At3g19950, E3 ubiquitin-protein ligase RING1-like, Arabidopsis thaliana [Q8LPN7]

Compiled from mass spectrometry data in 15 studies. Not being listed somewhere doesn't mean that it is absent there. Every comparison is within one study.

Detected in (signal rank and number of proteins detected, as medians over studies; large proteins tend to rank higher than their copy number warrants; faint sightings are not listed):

• mature pollen [rank 1700 of 3700 (1 study)]
• leaf epidermis [rank 1900 of 3700 (1 study)]
• leaf epidermis (Arabidopsis thaliana with Fusarium graminearum) [rank 1900 of 3600 (1 study)]
• whole plant [rank 3500 of 8500 (2 studies, 2900 to 4100)]
• seedling [rank 3100 of 5800 (5 studies, 1800 to 3700)]
• root [rank 3200 of 4800 (3 studies, 3000 to 5100)]

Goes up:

• nitrogen starvation vs control with nitrogen, in atg8 nine-gene mutant [Arabidopsis thaliana plants]: 1.7× (n=4)

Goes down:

• Cvi-0 vs Col-0, imbibed seeds, monosomal fraction [seeds of Arabidopsis thaliana accession Cvi-0 vs seeds of Arabidopsis thaliana accession Col-0]: 3× (n=3)
• Cvi-0 vs Col-0, imbibed seeds, polysomal fraction [seeds of Arabidopsis thaliana accession Cvi-0 vs seeds of Arabidopsis thaliana accession Col-0]: 2.6× (n=3)
• carbon starvation vs control with carbon [Arabidopsis thaliana Col-0 plants]: 43× (n=4)
• carbon starvation vs control with carbon, in atg5 knockout [Arabidopsis thaliana plants]: 7.2× (n=4)
• carbon starvation vs control with carbon, in atg7 knockout [Arabidopsis thaliana plants]: 5.8× (n=4)

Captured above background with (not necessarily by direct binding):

• YFP-PAD4 pull-down vs YFP alone [GFP-trap pull-downs from rosette leaves of Arabidopsis thaliana 6 h after Pf0-1 avrRps4 infiltration]: 2× (n=4)

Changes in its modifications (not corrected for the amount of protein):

• K193 ubiquitination (K-ε-GG) (Q8LPN7): dexamethasone (10 µM, 6 h, VND7 induction) vs mock, in VND7-VP16-GR line [10-day-old Arabidopsis thaliana seedlings]: 1.7× higher (n=4)
• K206 ubiquitination (K-ε-GG) (Q8LPN7): dexamethasone (10 µM, 6 h, VND7 induction) vs mock, in VND7-VP16-GR line [10-day-old Arabidopsis thaliana seedlings]: 2.5× higher (n=4)